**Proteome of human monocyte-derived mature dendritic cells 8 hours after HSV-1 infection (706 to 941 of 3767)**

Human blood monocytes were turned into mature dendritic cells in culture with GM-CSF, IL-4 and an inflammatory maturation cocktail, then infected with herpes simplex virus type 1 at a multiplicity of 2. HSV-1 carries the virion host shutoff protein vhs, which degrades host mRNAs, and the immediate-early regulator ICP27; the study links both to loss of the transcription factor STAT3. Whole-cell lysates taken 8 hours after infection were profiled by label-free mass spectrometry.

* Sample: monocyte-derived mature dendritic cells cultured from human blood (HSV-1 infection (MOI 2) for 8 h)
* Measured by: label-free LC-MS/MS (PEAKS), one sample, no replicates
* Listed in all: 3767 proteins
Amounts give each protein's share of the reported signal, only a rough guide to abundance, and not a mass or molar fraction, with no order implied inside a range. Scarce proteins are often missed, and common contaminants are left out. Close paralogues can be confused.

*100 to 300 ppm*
AARS1 (Alanine--tRNA ligase, cytoplasmic) [P49588]; ABHD10 (Palmitoyl-protein thioesterase ABHD10, mitochondrial) [Q9NUJ1]; ACAT1 (Acetyl-CoA acetyltransferase, mitochondrial) [P24752]; ACSL1 (Long-chain-fatty-acid--CoA ligase 1) [E7EPM6]; ADA (Adenosine deaminase) [P00813]; ADK (Adenosine kinase) [P55263]; AGFG1 (Arf-GAP domain and FG repeat-containing protein 1) [P52594]; AGK (Acylglycerol kinase mitochondrial) [E9PC15]; AGPS (Alkyldihydroxyacetonephosphate synthase, peroxisomal) [O00116]; AIMP2 (Aminoacyl tRNA synthase complex-interacting multifunctional protein 2) [Q13155]; AIP (AH receptor-interacting protein) [O00170]; ALCAM (CD166 antigen) [Q13740]; ALG2 (Alpha-1,3/1,6-mannosyltransferase ALG2) [Q9H553]; ALOX15B (Polyunsaturated fatty acid lipoxygenase ALOX15B) [O15296]; AP1B1 (AP-1 complex subunit beta-1) [C9J1E7].
AP2A1 (AP-2 complex subunit alpha-1) [O95782]; AP2B1 (AP-2 complex subunit beta) [P63010]; AP2S1 (AP-2 complex subunit sigma) [P53680]; APOBR (Apolipoprotein B receptor) [Q0VD83]; ARF5 (ADP-ribosylation factor 5) [P84085]; ARHGAP25 (Rho GTPase-activating protein 25) [P42331]; ARHGEF2 (Rho guanine nucleotide exchange factor 2) [V9GYM8]; ARRB1 (Beta-arrestin-1) [P49407]; ATG3 (Ubiquitin-like-conjugating enzyme ATG3) [Q9NT62]; ATP1B1 (Sodium/potassium-transporting ATPase subunit beta-1) [P05026]; ATP2A2 (Sarcoplasmic/endoplasmic reticulum calcium ATPase 2) [H7C5W9]; ATP5PF (ATP synthase peripheral stalk subunit F6, mitochondrial) [P18859]; ATP6V0D1 (V-type proton ATPase subunit d 1) [P61421]; ATP6V1C1 (V-type proton ATPase subunit C 1) [P21283]; BAX (Apoptosis regulator BAX) [Q07812].
BZW1 (eIF5-mimic protein 2) [Q7L1Q6]; CASP3 (Caspase-3) [P42574]; CCDC6 (Coiled-coil domain-containing protein 6) [Q16204]; CDA (Cytidine deaminase) [P32320]; CELF2 (CUGBP Elav-like family member 2) [A0A0J9YXJ0]; CHMP4B (Charged multivesicular body protein 4b) [Q9H444]; CKAP4 (Cytoskeleton-associated protein 4) [Q07065]; CRYZ (Quinone oxidoreductase) [Q08257]; CSK (Tyrosine-protein kinase CSK) [P41240]; CTSZ (Cathepsin Z) [Q9UBR2]; CYB5B (Cytochrome b5 type B) [O43169]; CYBB (NADPH oxidase 2) [P04839]; CYCS (Cytochrome c) [C9JFR7]; DAZAP1 (DAZ-associated protein 1) [K7EQ55]; DDX6 (Probable ATP-dependent RNA helicase DDX6) [P26196].
DEK (Protein DEK) [P35659]; DHRS11 (Dehydrogenase/reductase SDR family member 11) [Q6UWP2]; DIAPH1 (Protein diaphanous homolog 1) [A0A0G2JH68]; DLAT (Dihydrolipoyllysine-residue acetyltransferase component of pyruvate dehydrogenase complex, mitochondrial) [P10515]; DLST (Dihydrolipoyllysine-residue succinyltransferase component of 2-oxoglutarate dehydrogenase complex, mitochondrial) [P36957]; DNPH1 (2'-deoxynucleoside 5'-phosphate N-hydrolase 1) [H0Y8X4]; DPP3 (Dipeptidyl peptidase 3) [G3V180]; DRAP1 (Dr1-associated corepressor) [Q14919]; DYNLL1 (Dynein light chain 1, cytoplasmic) [P63167]; DYNLRB1 (Dynein light chain roadblock-type 1) [B1AKR6]; EFHD2 (EF-hand domain-containing protein D2) [Q96C19]; EHD1 (EH domain-containing protein 1) [A0A024R571]; EIF2S1 (Eukaryotic translation initiation factor 2 subunit 1) [P05198]; EIF2S2 (Eukaryotic translation initiation factor 2 subunit 2) [P20042]; EIF3A (Eukaryotic translation initiation factor 3 subunit A) [Q14152].
EIF3C (Eukaryotic translation initiation factor 3 subunit C) [Q99613]; EIF3D (Eukaryotic translation initiation factor 3 subunit D) [O15371]; EIF3E (Eukaryotic translation initiation factor 3 subunit E) [P60228]; EIF3F (Eukaryotic translation initiation factor 3 subunit F) [O00303]; EIF3L (Eukaryotic translation initiation factor 3 subunit L) [Q9Y262]; EIF4A3 (Eukaryotic initiation factor 4A-III) [P38919]; EIF4G1 (Eukaryotic translation initiation factor 4 gamma 1) [Q04637]; EIF5 (Eukaryotic translation initiation factor 5) [P55010]; EML4 (Echinoderm microtubule-associated protein-like 4) [Q9HC35]; EPB41L2 (Band 4.1-like protein 2) [E9PHY5]; EPHX1 (Epoxide hydrolase 1) [P07099]; ETF1 (Eukaryotic peptide chain release factor subunit 1) [P62495]; EWSR1 (RNA-binding protein EWS) [B0QYK0]; FAM120A (Constitutive coactivator of PPAR-gamma-like protein 1) [Q9NZB2]; FKBP15 (FK506-binding protein 15) [Q5T1M5].
FKBP3 (Peptidyl-prolyl cis-trans isomerase FKBP3) [Q00688]; FLNB (Filamin-B) [E7EN95]; G3BP1 (Ras GTPase-activating protein-binding protein 1) [Q13283]; GABARAPL2 (Gamma-aminobutyric acid receptor-associated protein-like 2) [P60520]; GBP1 (Guanylate-binding protein 1) [P32455]; GCA (Grancalcin) [P28676]; GET3 (ATPase GET3) [O43681]; GFM1 (Elongation factor G, mitochondrial) [Q96RP9]; GLRX (Glutaredoxin-1) [P35754]; GLRX3 (Glutaredoxin-3) [O76003]; GNA13 (Guanine nucleotide-binding protein subunit alpha-13) [Q14344]; GNAI3 (Guanine nucleotide-binding protein G(i) subunit alpha-3) [P08754]; GNG5 (Guanine nucleotide-binding protein G(I)/G(S)/G(O) subunit gamma-5) [P63218]; GPD1 (Glycerol-3-phosphate dehydrogenase [NAD(+)], cytoplasmic) [P21695]; GPD2 (Glycerol-3-phosphate dehydrogenase, mitochondrial) [P43304].
GRB2 (Growth factor receptor-bound protein 2) [P62993]; GRSF1 (G-rich sequence factor 1) [Q12849]; GSPT2 (Eukaryotic peptide chain release factor GTP-binding subunit ERF3B) [Q8IYD1]; GYG1 (Glycogenin-1) [P46976]; H1-5 (Histone H1.5) [P16401]; H2AZ1 (Histone H2A.Z) [P0C0S5]; H3BN98 (40S ribosomal protein S15a); HLA-DMB (HLA class II histocompatibility antigen, DM beta chain) [P28068]; HLA-DQA1 (HLA class II histocompatibility antigen, DQ alpha 1 chain) [P01909]; HM13 (Signal peptide peptidase) [Q8TCT9]; HNRNPH2 (Heterogeneous nuclear ribonucleoprotein H2) [P55795]; HNRNPUL1 (Heterogeneous nuclear ribonucleoprotein U-like protein 1) [Q9BUJ2]; HPCAL1 (Hippocalcin-like protein 1) [P37235]; HPS5 (BLOC-2 complex member HPS5) [Q9UPZ3]; HSD17B12 (Very-long-chain 3-oxoacyl-CoA reductase) [Q53GQ0].
HSDL2 (Hydroxysteroid dehydrogenase-like protein 2) [Q6YN16]; IDH3A (Isocitrate dehydrogenase [NAD] subunit alpha, mitochondrial) [P50213]; IDH3G (Isocitrate dehydrogenase [NAD] subunit gamma, mitochondrial) [P51553]; ILK (Scaffold protein ILK) [Q13418]; IMPA1 (Inositol monophosphatase 1) [P29218]; IQGAP2 (Ras GTPase-activating-like protein IQGAP2) [E7EWC2]; IRF4 (Interferon regulatory factor 4) [Q15306]; KHDRBS1 (KH domain-containing, RNA-binding, signal transduction-associated protein 1) [Q07666]; KTN1 (Kinectin) [Q86UP2]; LPCAT2 (Lysophosphatidylcholine acyltransferase 2) [Q7L5N7]; LYPLA1 (Acyl-protein thioesterase 1) [O75608]; MALT1 (Mucosa-associated lymphoid tissue lymphoma translocation protein 1) [Q9UDY8]; MAP2K1 (Dual specificity mitogen-activated protein kinase kinase 1) [Q02750]; MARS1 (Methionine--tRNA ligase, cytoplasmic) [P56192]; MATR3 (Matrin-3) [P43243].
MICAL1 ([F-actin]-monooxygenase MICAL1) [Q8TDZ2]; MPO (Myeloperoxidase) [P05164]; MTDH (Protein LYRIC) [Q86UE4]; NAGK (N-acetyl-D-glucosamine kinase) [Q9UJ70]; NDRG1 (Protein NDRG1) [Q92597]; NDUFS8 (NADH dehydrogenase [ubiquinone] iron-sulfur protein 8 mitochondrial) [E9PPW7]; NFKB2 (Nuclear factor NF-kappa-B p100 subunit) [Q00653]; NIT2 (Omega-amidase NIT2) [Q9NQR4]; NOP56 (Nucleolar protein 56) [O00567]; NSFL1C (NSFL1 cofactor p47) [Q9UNZ2]; NT5C2 (Cytosolic purine 5'-nucleotidase) [P49902]; NUCB1 (Nucleobindin-1) [Q02818]; NUDT5 (ADP-sugar pyrophosphatase) [A6NFX8]; OGDH (2-oxoglutarate dehydrogenase complex component E1) [Q02218]; OXSR1 (Serine/threonine-protein kinase OSR1) [O95747].
PAFAH1B2 (Platelet-activating factor acetylhydrolase IB subunit alpha2) [P68402]; PC (Pyruvate carboxylase, mitochondrial) [P11498]; PCK2 (Phosphoenolpyruvate carboxykinase [GTP], mitochondrial) [Q16822]; PDCL3 (Phosducin-like protein 3) [Q9H2J4]; PDHA1 (Pyruvate dehydrogenase E1 component subunit alpha, somatic form, mitochondrial) [P08559]; PEPD (Xaa-Pro dipeptidase) [P12955]; PFDN2 (Prefoldin subunit 2) [Q9UHV9]; PHB2 (Prohibitin-2) [J3KPX7]; PIK3R4 (Phosphoinositide 3-kinase regulatory subunit 4) [Q99570]; PIP4K2A (Phosphatidylinositol 5-phosphate 4-kinase type-2 alpha) [P48426]; PLPBP (Pyridoxal phosphate homeostasis protein) [O94903]; PPP1R18 (Phostensin) [A0A0G2JHC2]; PPP1R7 (Protein phosphatase 1 regulatory subunit 7) [Q15435]; PREP (Prolyl endopeptidase) [P48147]; PRKCD (Protein kinase C delta type) [Q05655].
PRPF19 (Pre-mRNA-processing factor 19) [Q9UMS4]; PSMB2 (Proteasome subunit beta type-2) [P49721]; PSMB7 (Proteasome subunit beta type-7) [Q99436]; PSMB9 (Proteasome subunit beta type-9) [P28065]; PSMC1 (26S proteasome regulatory subunit 4) [P62191]; PSMC3 (26S protease regulatory subunit 6A) [E9PM69]; PSMC4 (26S proteasome regulatory subunit 6B) [P43686]; PSMC5 (26S proteasome regulatory subunit 8) [P62195]; PSMD1 (26S proteasome non-ATPase regulatory subunit 1) [Q99460]; PSMD12 (26S proteasome non-ATPase regulatory subunit 12) [O00232]; PSMD13 (26S proteasome non-ATPase regulatory subunit 13) [Q9UNM6]; PSMD14 (26S proteasome non-ATPase regulatory subunit 14) [O00487]; PSMD3 (26S proteasome non-ATPase regulatory subunit 3) [O43242]; PSMD6 (26S proteasome non-ATPase regulatory subunit 6) [Q15008]; PTGS1 (Prostaglandin G/H synthase 1) [P23219].
PTPRC (Receptor-type tyrosine-protein phosphatase C) [P08575]; PTPRE (Receptor-type tyrosine-protein phosphatase epsilon) [P23469]; PYGB (Glycogen phosphorylase, brain form) [P11216]; PYM1 (Partner of Y14 and mago) [Q9BRP8]; RAB1B (Ras-related protein Rab-1B) [Q9H0U4]; RAB5A (Ras-related protein Rab-5A) [P20339]; RABEPK (Rab9 effector protein with kelch motifs) [Q7Z6M1]; RASSF2 (Ras association domain-containing protein 2) [P50749]; RIR2 (Ribonucleoside-diphosphate reductase small subunit) [P10224] from Human herpesvirus 1; RPL18A (60S ribosomal protein L18a) [M0R1A7]; RPL19 (Ribosomal protein L19) [J3QR09]; RPL6 (Large ribosomal subunit protein eL6) [Q02878]; RPLP0 (Large ribosomal subunit protein uL10) [P05388]; RPS17 (Small ribosomal subunit protein eS17) [P08708]; RPS27 (Small ribosomal subunit protein eS27) [P42677].
RRBP1 (Ribosome-binding protein 1) [A0A087WVV2]; RTCB (RNA-splicing ligase RtcB homolog) [Q9Y3I0]; SARS1 (Serine--tRNA ligase, cytoplasmic) [P49591]; SCAMP2 (Secretory carrier-associated membrane protein 2) [O15127]; SEC31A (Protein transport protein Sec31A) [D6REX3]; SF3B1 (Splicing factor 3B subunit 1) [O75533]; SF3B2 (Splicing factor 3B subunit 2) [Q13435]; SFXN3 (Sideroflexin-3) [A0A1P0AYU5]; SH3BP1 (SH3 domain-binding protein 1) [Q9Y3L3]; SHMT2 (Serine hydroxymethyltransferase, mitochondrial) [P34897]; SKP1 (S-phase kinase-associated protein 1) [P63208]; SLC25A1 (Tricarboxylate transport protein, mitochondrial) [P53007]; SNRNP200 (U5 small nuclear ribonucleoprotein 200 kDa helicase) [O75643]; SNRPA1 (U2 small nuclear ribonucleoprotein A') [P09661]; SNRPC (U1 small nuclear ribonucleoprotein C) [A0A0A0MRR7].
SNRPD1 (Small nuclear ribonucleoprotein Sm D1) [P62314]; SNRPD2 (Small nuclear ribonucleoprotein Sm D2) [P62316]; SNX6 (Sorting nexin) [A0A0A0MRI2]; SNX9 (Sorting nexin-9) [Q9Y5X1]; SPCS2 (Signal peptidase complex subunit 2) [Q15005]; SPN (Leukosialin) [P16150]; SRI (Sorcin) [P30626]; STRAP (Serine-threonine kinase receptor-associated protein) [Q9Y3F4]; SUCLG1 (Succinate--CoA ligase [ADP/GDP-forming] subunit alpha, mitochondrial) [P53597]; SUGT1 (Protein SGT1 homolog) [Q9Y2Z0]; SWAP70 (Switch-associated protein 70) [Q9UH65]; SYNE1 (Nesprin-1) [A0A0C4DG40]; TAPBP (Tapasin) [A0A0A0MSV9]; TARS1 (Threonine--tRNA ligase 1, cytoplasmic) [P26639]; TBCB (Tubulin-folding cofactor B) [Q99426].
TFG (Protein TFG) [Q92734]; THOP1 (Thimet oligopeptidase) [P52888]; THRAP3 (Thyroid hormone receptor-associated protein 3) [Q9Y2W1]; TIGAR (Fructose-2,6-bisphosphatase TIGAR) [Q9NQ88]; TM9SF3 (Transmembrane 9 superfamily member 3) [Q9HD45]; TMED7 (Transmembrane emp24 domain-containing protein 7) [Q9Y3B3]; TMED9 (Transmembrane emp24 domain-containing protein 9) [Q9BVK6]; TMPO (Lamina-associated polypeptide 2, isoforms beta/gamma) [P42167]; TNFAIP2 (Tumor necrosis factor alpha-induced protein 2) [Q03169]; TNPO1 (Transportin-1) [Q92973]; TOR1AIP1 (Torsin-1A-interacting protein 1) [Q5JTV8]; TRA2B (Transformer-2 protein homolog beta) [P62995]; TRPV2 (Transient receptor potential cation channel subfamily V member 2) [Q9Y5S1]; TRX2 (Triplex capsid protein 2) [P10202] from Human herpesvirus 1; TSN (Translin) [E9PGT1].
TUBB2A (Tubulin beta-2A chain) [Q13885]; TXN2 (Thioredoxin, mitochondrial) [Q99757]; UL26 (Capsid scaffolding protein) [P10210] from Human herpesvirus 1; UL47 (Tegument protein UL47) [P10231] from Human herpesvirus 1; UPP1 (Uridine phosphorylase 1) [Q16831]; UQCRB (Cytochrome b-c1 complex subunit 7) [P14927]; US12 (ICP47 protein) [P03170] from Human herpesvirus 1; USP5 (Ubiquitin carboxyl-terminal hydrolase 5) [P45974]; WASHC5 (WASH complex subunit 5) [Q12768]; XPNPEP1 (Xaa-Pro aminopeptidase 1) [Q9NQW7]; YARS1 (Tyrosine--tRNA ligase, cytoplasmic) [P54577].